**At1g03030, (thale cress) hypothetical protein, Arabidopsis thaliana**

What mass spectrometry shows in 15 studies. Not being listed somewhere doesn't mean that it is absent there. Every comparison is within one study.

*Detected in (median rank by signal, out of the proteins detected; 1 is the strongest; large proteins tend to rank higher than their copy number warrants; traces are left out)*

  seed | no. 1400 of 7800 (1 study)
  whole plant | no. 1500 of 7700 (2 studies, 990 to 2100)
  dry seed | no. 1300 of 2800 (1 study)
  shoot | no. 2300 of 6000 (3 studies, 1500 to 3500)
  root | no. 2800 of 7100 (4 studies, 2200 to 4000)
  seedling | no. 2500 of 5400 (7 studies, 1500 to 3200)
  leaf | no. 2400 of 3700 (1 study)

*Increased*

  var1-1 mutant vs wild type, under cold stress at 12 °C — whole Arabidopsis thaliana plants — 2.5× (n=3)
  carbon starvation vs control with carbon — Arabidopsis thaliana Col-0 plants — 1.5× (n=4)
  carbon starvation vs control with carbon, in atg8 nine-gene mutant — Arabidopsis thaliana plants — 1.6× (n=4)